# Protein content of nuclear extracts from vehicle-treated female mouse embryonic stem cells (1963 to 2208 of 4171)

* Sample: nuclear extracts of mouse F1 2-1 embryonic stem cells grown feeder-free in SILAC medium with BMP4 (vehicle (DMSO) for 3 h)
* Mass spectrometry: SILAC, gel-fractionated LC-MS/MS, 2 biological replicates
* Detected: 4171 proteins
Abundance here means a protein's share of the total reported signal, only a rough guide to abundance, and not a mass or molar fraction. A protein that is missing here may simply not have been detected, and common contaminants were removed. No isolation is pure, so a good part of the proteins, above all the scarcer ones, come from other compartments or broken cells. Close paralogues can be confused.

Gene,Protein,Abundance (ppm),Usual location
Dtd2,D-aminoacyl-tRNA deacylase 2,22,cytoplasm
Acyp1,Acylphosphatase-1,22,
Trim33,E3 ubiquitin-protein ligase TRIM33,22,nucleus
Slc16a1,Monocarboxylate transporter 1,22,cell membrane and basolateral cell membrane
Sap30,Histone deacetylase complex subunit SAP30,21,nucleus
Riox1,Ribosomal oxygenase 1,21,nucleus and nucleolus
Rbp1,Retinol-binding protein 1,21,cytoplasm and lipid droplet
Dctpp1,dCTP pyrophosphatase 1,21,cytoplasm and cytosol
Aasdhppt,L-aminoadipate-semialdehyde dehydrogenase-phosphopantetheinyl transferase,21,cytoplasm and cytosol
Rras2,Ras-related protein R-Ras2,21,cell membrane and Golgi
Prune1,Exopolyphosphatase PRUNE1,21,cytoplasm and nucleus
Dcun1d1,DCN1-like protein 1,21,nucleus and cytoplasm
Rida,2-iminobutanoate/2-iminopropanoate deaminase,21,cytoplasm and nucleus
Aen,Apoptosis-enhancing nuclease,21,nucleus and nucleolus
Tacc3,Transforming acidic coiled-coil-containing protein 3,21,cytoplasm and cytoskeleton
Lama1,Laminin subunit alpha-1,21,secreted and extracellular space
Cetn2,Centrin-2,21,cytoplasm and cytoskeleton
Fnbp4,Formin-binding protein 4,21,
Ebna1bp2,Probable rRNA-processing protein EBP2,21,nucleus and nucleolus
Ak4,"Adenylate kinase 4, mitochondrial",21,mitochondrion
Rpap3,RNA polymerase II-associated protein 3,21,
Strbp,Spermatid perinuclear RNA-binding protein,21,cytoplasm and cytoskeleton
Nubp2,Cytosolic Fe-S cluster assembly factor NUBP2,21,nucleus and cytoplasm
Zpr1,Zinc finger protein ZPR1,21,nucleus and cytoplasm
Fam136a,Protein FAM136A,21,
Ptpn2,Tyrosine-protein phosphatase non-receptor type 2,21,endoplasmic reticulum and nucleus
Chek1,Serine/threonine-protein kinase Chk1,21,nucleus and chromosome
Yes1,Tyrosine-protein kinase Yes,21,cell membrane and cytoplasm
Hmox1,Heme oxygenase 1,21,endoplasmic reticulum
Usp19,Ubiquitin carboxyl-terminal hydrolase 19,21,endoplasmic reticulum
Dnajc21,DnaJ homolog subfamily C member 21,21,cytoplasm and nucleus
Cdc23,Cell division cycle protein 23 homolog,21,
Znf281,Zinc finger protein 281,21,nucleus
Tbrg4,FAST kinase domain-containing protein 4,21,mitochondrion
Rpn1,Dolichyl-diphosphooligosaccharide--protein glycosyltransferase subunit 1,20,endoplasmic reticulum
Cmas,N-acylneuraminate cytidylyltransferase,20,nucleus
Ubfd1,Ubiquitin domain-containing protein UBFD1,20,
Trmt1,tRNA (guanine(26)-N(2))-dimethyltransferase,20,mitochondrion and nucleus
Rfx1,MHC class II regulatory factor RFX1,20,nucleus
Washc2,WASH complex subunit 2,20,early endosome membrane and cell membrane
Gnl3l,Guanine nucleotide-binding protein-like 3-like protein,20,nucleus and nucleolus
Kazn,Kazrin,20,cell junction and nucleus
Taf9,Transcription initiation factor TFIID subunit 9,20,nucleus
Chaf1a,Chromatin assembly factor 1 subunit A,20,nucleus
Stmn2,Stathmin-2,20,cytoplasm and perinuclear region
Trip10,Cdc42-interacting protein 4,20,cytoplasm and cytoskeleton
Bckdhb,"2-oxoisovalerate dehydrogenase subunit beta, mitochondrial",20,mitochondrion
Suds3,Sin3 histone deacetylase corepressor complex component SDS3,20,nucleus
Crkl,Crk-like protein,20,
Rpp40,Ribonuclease P protein subunit p40,20,nucleus and nucleolus
Palm3,Paralemmin-3,20,cytoplasm and cell membrane
Ctdp1,RNA polymerase II subunit A C-terminal domain phosphatase,20,nucleus and cytoplasm
Qser1,Glutamine and serine-rich protein 1,20,chromosome
Supt4h1b/Supt4h1a,Transcription elongation factor SPT4-B,20,nucleus
Ifitm3,Interferon-induced transmembrane protein 3,20,cell membrane and late endosome membrane
Mphosph8,M-phase phosphoprotein 8,20,nucleus and chromosome
Ppan,Suppressor of SWI4 1 homolog,20,nucleus and nucleolus
Rps6ka3,Ribosomal protein S6 kinase alpha-3,20,nucleus and cytoplasm
Mmut,"Methylmalonyl-CoA mutase, mitochondrial",20,mitochondrion and cytoplasm
Hspbp1,Hsp70-binding protein 1,20,
Gtf3c3,"General transcription factor IIIC, polypeptide 3",20,
Anxa5,Annexin A5,20,
Polr2l,"DNA-directed RNA polymerases I, II, and III subunit RPABC5",20,nucleus and nucleolus
Nudcd1,NudC domain-containing protein 1,20,cytoplasm and nucleus
Knop1,Lysine-rich nucleolar protein 1,20,nucleus and nucleolus
Gm6871,Zinc finger protein 182,20,
Nipsnap3b,Protein NipSnap homolog 3B,20,cytoplasm and cytosol
Helz,Probable helicase with zinc finger domain,20,nucleus
Zmym2,Zinc finger MYM-type protein 2,19,nucleus
Sec24b,"SEC24 homolog B, COPII coat complex component",19,
Zwilch,Protein zwilch homolog,19,chromosome and centromere
Ubr7,Putative E3 ubiquitin-protein ligase UBR7,19,
Haus6,"HAUS augmin-like complex, subunit 6",19,
Grk2/Grk3,Beta-adrenergic receptor kinase 1,19,cytoplasm and cell membrane
Tpm1,"Tropomyosin 1, alpha",19,
Znf512,Zinc finger protein 512,19,nucleus
Nisch,Nischarin,19,cell membrane and cytoplasm
Trmt6,tRNA (adenine(58)-N(1))-methyltransferase non-catalytic subunit TRM6,19,nucleus
Tbl3,Transducin beta-like protein 3,19,nucleus and nucleolus
Myo1c,Unconventional myosin-Ic,19,cytoplasm and nucleus
Pnpt1,"Polyribonucleotide nucleotidyltransferase 1, mitochondrial",19,cytoplasm and mitochondrion
Nfu1,"NFU1 iron-sulfur cluster scaffold homolog, mitochondrial",19,mitochondrion and cytoplasm
Bag1,BAG family molecular chaperone regulator 1,19,nucleus and cytoplasm
Guk1,Guanylate kinase,19,photoreceptor inner segment and cytoplasm
Llph,Protein LLP homolog,19,nucleus and nucleolus
Ccnk,Cyclin-K,19,nucleus
Haus1,HAUS augmin-like complex subunit 1,19,cytoplasm and cytoskeleton
Paxbp1,PAX3- and PAX7-binding protein 1,19,nucleus
Ifrd2,Interferon-related developmental regulator 2,19,
Mcm3ap,Germinal-center associated nuclear protein,19,cytoplasm and nucleus
Pou2f1,"POU domain, class 2, transcription factor 1",19,nucleus
Crabp1,Cellular retinoic acid-binding protein 1,19,cytoplasm
Drap1,Dr1-associated corepressor,19,nucleus
Dnttip1,Deoxynucleotidyltransferase terminal-interacting protein 1,19,nucleus
Atad5,ATPase family AAA domain-containing protein 5,19,nucleus
Brms1l,Breast cancer metastasis-suppressor 1-like protein,19,nucleus
Nid2,Nidogen-2,19,secreted and extracellular space
Cstf2t,Cleavage stimulation factor subunit 2 tau variant,19,nucleus
Creg1,Protein CREG1,19,secreted
Baz2a,Bromodomain adjacent to zinc finger domain protein 2A,19,nucleus and nucleolus
Gtf2f1,General transcription factor IIF subunit 1,19,nucleus
Prim1,DNA primase small subunit,19,
Pop7,Ribonuclease P protein subunit p20,19,nucleus and nucleolus
Dnajc10,DnaJ homolog subfamily C member 10,19,endoplasmic reticulum
Commd10,COMM domain-containing protein 10,19,cytoplasm and nucleus
Myo9b,Unconventional myosin-IXb,19,cytoplasm and cell cortex
Nup37,Nucleoporin Nup37,19,chromosome and centromere
Helb,DNA helicase B,19,nucleus and cytoplasm
Snx3,Sorting nexin-3,19,early endosome and cytoplasmic vesicle
Ints9,Integrator complex subunit 9,19,nucleus and cytoplasm
Pole3,DNA polymerase epsilon subunit 3,19,nucleus
Ppp1r14a,Protein phosphatase 1 regulatory subunit 14A,19,cytoplasm
Opa1,"Dynamin-like GTPase OPA1, mitochondrial",19,mitochondrion
Fth1,Ferritin heavy chain,19,cytoplasm and cytoplasmic vesicle
Pdxk,Pyridoxal kinase,19,cytoplasm and cytosol
Ptk7,Inactive tyrosine-protein kinase 7,19,membrane and cell junction
Vdac2,Non-selective voltage-gated ion channel VDAC2,19,mitochondrion and membrane
Pafah1b1,Platelet-activating factor acetylhydrolase IB subunit beta,19,cytoplasm and cytoskeleton
Kdm5c,Lysine-specific demethylase 5C,18,nucleus
Gclm,Glutamate--cysteine ligase regulatory subunit,18,
Cks1b,Cyclin-dependent kinases regulatory subunit 1,18,
Taf1,Transcription initiation factor TFIID subunit 1,18,nucleus
Dpp7,Dipeptidyl peptidase 2,18,lysosome and cytoplasmic vesicle
Nemf,Ribosome quality control complex subunit NEMF,18,cytoplasm and cytosol
Lipa,Lysosomal acid lipase/cholesteryl ester hydrolase,18,lysosome
Med4,Mediator of RNA polymerase II transcription subunit 4,18,nucleus
Dynll2,"Dynein light chain 2, cytoplasmic",18,cytoplasm and cytoskeleton
Mtf2,Metal-response element-binding transcription factor 2,18,nucleus
Pak2,Serine/threonine-protein kinase PAK 2,18,cytoplasm and nucleus
Exosc9,Exosome complex component RRP45,18,cytoplasm and nucleus
Sap30bp,SAP30-binding protein,18,nucleus
Arhgef2,Rho guanine nucleotide exchange factor 2,18,cytoplasm and cytoskeleton
Iqgap2,Ras GTPase-activating-like protein IQGAP2,18,
Itga6,Integrin alpha-6,18,cell membrane
Gtf2e1,General transcription factor IIE subunit 1,18,nucleus
Mettl1,tRNA (guanine-N(7)-)-methyltransferase,18,nucleus
Rpl36a,Large ribosomal subunit protein eL42,18,cytoplasm
Gins2,DNA replication complex GINS protein PSF2,18,nucleus and chromosome
Sec16a,Protein transport protein Sec16A,18,endoplasmic reticulum and Golgi
Htt,Huntingtin,18,cytoplasm and nucleus
Prkar2a,cAMP-dependent protein kinase type II-alpha regulatory subunit,18,cytoplasm and cell membrane
Psmg3,Proteasome assembly chaperone 3,18,
Impdh1,Inosine-5'-monophosphate dehydrogenase 1,18,cytoplasm and nucleus
Czib,CXXC motif containing zinc binding protein,18,
Mrpl28,Large ribosomal subunit protein bL28m,18,mitochondrion
Necap1,Adaptin ear-binding coat-associated protein 1,18,cytoplasmic vesicle and clathrin-coated vesicle membrane
Hspa1a/Hspa1b,Heat shock 70 kDa protein 1A,18,cytoplasm and nucleus
Atp1b1,Sodium/potassium-transporting ATPase subunit beta-1,18,cell membrane and apical cell membrane
Gbf1,Golgi-specific brefeldin A-resistance guanine nucleotide exchange factor 1,18,Golgi and endoplasmic reticulum
Pcnp,PEST proteolytic signal-containing nuclear protein,18,nucleus
Fam3c,Protein FAM3C,17,secreted and cytoplasmic vesicle
Yeats4,YEATS domain-containing protein 4,17,nucleus
Smg1,Serine/threonine-protein kinase SMG1,17,nucleus and cytoplasm
Polr1g,DNA-directed RNA polymerase I subunit RPA34,17,nucleus and nucleolus
Eras,GTPase ERas,17,cell membrane
Ino80c,INO80 complex subunit C,17,nucleus
Taf5,Transcription initiation factor TFIID subunit 5,17,nucleus
Dmap1,DNA methyltransferase 1-associated protein 1,17,nucleus and cytoplasm
Arpc1a,Actin-related protein 2/3 complex subunit 1A,17,cytoplasm and cytoskeleton
Rbm12,RNA-binding protein 12,17,nucleus
Tox4,TOX high mobility group box family member 4,17,nucleus and chromosome
Anapc4,Anaphase-promoting complex subunit 4,17,nucleus
Pmvk,Phosphomevalonate kinase,17,cytoplasm and cytosol
Pold3,DNA polymerase delta subunit 3,17,cytoplasm and nucleus
Rpp38,Ribonuclease P protein subunit p38,17,nucleus and nucleolus
Pogz,Pogo transposable element with ZNF domain,17,nucleus and chromosome
Plcg2,"1-phosphatidylinositol 4,5-bisphosphate phosphodiesterase gamma-2",17,membrane raft
Upf2,Regulator of nonsense transcripts 2,17,cytoplasm and perinuclear region
Rae1,mRNA export factor,17,cytoplasm and nucleus
Ube3c,Ubiquitin-protein ligase E3C,17,
Vac14,Protein VAC14 homolog,17,endosome membrane and microsome membrane
Raver1,Ribonucleoprotein PTB-binding 1,17,nucleus and cytoplasm
Ing1,Inhibitor of growth protein 1,17,nucleus
Scrib,Protein scribble homolog,17,cell membrane and cell junction
Brat1,Integrator complex assembly factor BRAT1,17,nucleus and cytoplasm
Nsmce1,Non-structural maintenance of chromosomes element 1 homolog,17,nucleus and chromosome
Pakap,PALM2-AKAP2 fusion protein,17,apical cell membrane
Diaph2,Protein diaphanous homolog 2,17,
Hypk,Huntingtin-interacting protein K,17,nucleus and cytoplasm
Dus3l,tRNA-dihydrouridine(47) synthase [NAD(P)(+)]-like,17,
Nelfb,Negative elongation factor B,17,nucleus
Ap2s1,AP-2 complex subunit sigma,17,cell membrane and membrane
Setd3,Actin-histidine N-methyltransferase,17,cytoplasm and nucleus
Pde12,"2',5'-phosphodiesterase 12",17,mitochondrion
Ttf2,Transcription termination factor 2,17,cytoplasm and nucleus
Rfk,Riboflavin kinase,17,cytoplasm
Ntmt1,N-terminal Xaa-Pro-Lys N-methyltransferase 1,17,nucleus
Rpp25,Ribonuclease P protein subunit p25,17,nucleus and nucleolus
Atr,Serine/threonine-protein kinase ATR,17,nucleus and chromosome
Cyb5b,Cytochrome b5 type B,17,mitochondrion
Blm,RecQ-like DNA helicase BLM,17,nucleus
Ppil4,Peptidyl-prolyl cis-trans isomerase-like 4,17,nucleus
Mrpl49,Large ribosomal subunit protein mL49,17,mitochondrion
Ilkap,Integrin-linked kinase-associated serine/threonine phosphatase 2C,17,cytoplasm
Coa7,Cytochrome c oxidase assembly factor 7,17,mitochondrion
Ufd1,Ubiquitin recognition factor in ER-associated degradation protein 1,17,nucleus and cytoplasm
Slc4a7,Sodium bicarbonate cotransporter 3,17,basolateral cell membrane and apical cell membrane
Dhx8,ATP-dependent RNA helicase DHX8,17,nucleus
Tmed2,Transmembrane emp24 domain-containing protein 2,17,cytoplasmic vesicle membrane and cytoplasmic vesicle
Rest,RE1-silencing transcription factor,17,nucleus and cytoplasm
Golga4,Golgin subfamily A member 4,17,cytoplasm and Golgi
Pgrmc1,Membrane-associated progesterone receptor component 1,17,microsome membrane and endoplasmic reticulum
Mtx2,Metaxin-2,17,mitochondrion
Metap2,Methionine aminopeptidase 2,17,cytoplasm
Dcaf8,DDB1- and CUL4-associated factor 8,17,nucleus and cytoplasm
Itgb1,Integrin beta-1,17,cell membrane and cell projection
Ivd,"Isovaleryl-CoA dehydrogenase, mitochondrial",17,mitochondrion
Lsm1,U6 snRNA-associated Sm-like protein LSm1,17,cytoplasm and p-body
Stn1,CST complex subunit STN1,16,nucleus and chromosome
Hmgn2,Non-histone chromosomal protein HMG-17,16,nucleus and cytoplasm
Eny2,Transcription and mRNA export factor ENY2,16,nucleus and nucleoplasm
Ppie,Peptidyl-prolyl cis-trans isomerase E,16,nucleus
Parg,Poly(ADP-ribose) glycohydrolase,16,nucleus
Thumpd3,tRNA (guanine(6)-N(2))-methyltransferase THUMP3,16,cytoplasm
Mon2,Protein MON2 homolog,16,early endosome membrane
Slc7a3,Cationic amino acid transporter 3,16,cell membrane
Clybl,"Citramalyl-CoA lyase, mitochondrial",16,mitochondrion
Nle1,Notchless protein homolog 1,16,nucleus and nucleolus
Dab2ip,Disabled homolog 2-interacting protein,16,cytoplasm and cell membrane
Dnajb6,DnaJ homolog subfamily B member 6,16,cytoplasm and perinuclear region
Acadsb,"Short/branched chain specific acyl-CoA dehydrogenase, mitochondrial",16,mitochondrion
Uxt,Protein UXT,16,cytoplasm and nucleus
Mphosph6,M-phase phosphoprotein 6,16,nucleus and nucleolus
Lamtor3,Ragulator complex protein LAMTOR3,16,late endosome membrane
Cat,Catalase,16,peroxisome
Pxn,Paxillin,16,cytoplasm and cytoskeleton
Nit1,Deaminated glutathione amidase,16,mitochondrion and cytoplasm
Naa40,N-alpha-acetyltransferase 40,16,cytoplasm and nucleus
Ctbp1,C-terminal-binding protein 1,16,cytoplasm and nucleus
Saal1,Protein SAAL1,16,nucleus
Raly,RNA-binding protein Raly,16,nucleus
Mob4,MOB-like protein phocein,16,cytoplasm and perinuclear region
Cox4i1,"Cytochrome c oxidase subunit 4 isoform 1, mitochondrial",16,mitochondrion
Chmp2a,Charged multivesicular body protein 2a,16,late endosome membrane and cytoplasm
Uap1l1,UDP-N-acetylhexosamine pyrophosphorylase-like protein 1,16,
Gtpbp4,GTP-binding protein 4,16,nucleus and nucleolus
Srfbp1,Serum response factor-binding protein 1,16,cytoplasm and perinuclear region
Dbi,Acyl-CoA-binding protein,16,endoplasmic reticulum and Golgi
Sdad1,Protein SDA1 homolog,16,nucleus and nucleolus
Zfp292,Zinc finger protein 292,16,nucleus
Hs1bp3,HCLS1-binding protein 3,16,
Cuta,Protein CutA,16,
Dph5,Diphthine methyl ester synthase,16,
Tp53rkb,EKC/KEOPS complex subunit Tp53rkb,16,nucleus
Plod3,Multifunctional procollagen lysine hydroxylase and glycosyltransferase LH3,16,rough endoplasmic reticulum and endoplasmic reticulum
Dpysl3,Dihydropyrimidinase-related protein 3,16,cytoplasm and cell projection